pisd (Phosphatidylserine decarboxylase proenzyme, mitochondrial) in Danio rerio

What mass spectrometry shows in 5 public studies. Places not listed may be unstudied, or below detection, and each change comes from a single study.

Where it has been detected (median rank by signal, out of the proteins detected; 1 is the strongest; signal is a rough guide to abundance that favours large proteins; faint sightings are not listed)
• liver	#2400 of 5200 (1 study)
• ventricle	#2800 of 5000 (1 study)
• embryo	#2600 of 3800 (1 study)
• PAC2 cells	#3700 of 6400 (1 study)
• larval trunk	#4100 of 6800 (1 study)

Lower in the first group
• day 28 (late stationary phase) vs day 4 (early exponential phase), in zebrafish PAC2 embryonic cell line cultured cells: 1.5-fold (n=3)
• day 18 (early stationary phase) vs day 7 (mid-exponential phase), in zebrafish PAC2 embryonic cell line cultured cells: 1.5-fold (n=3)